## TG 22:2_36:2

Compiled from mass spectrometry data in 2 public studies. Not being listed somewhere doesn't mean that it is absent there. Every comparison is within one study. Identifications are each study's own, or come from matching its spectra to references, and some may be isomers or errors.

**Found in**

liver (Mus musculus) | 1 study
liver tumor (Mus musculus) | 1 study

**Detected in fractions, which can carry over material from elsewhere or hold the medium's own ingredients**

SH-SY5Y cells, endolysosomes (Homo sapiens) | 1 study

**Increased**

high fat diet vs control diet, both PBS injected [liver of adult male C57BL/6N mice]: 7.4-fold (n=4)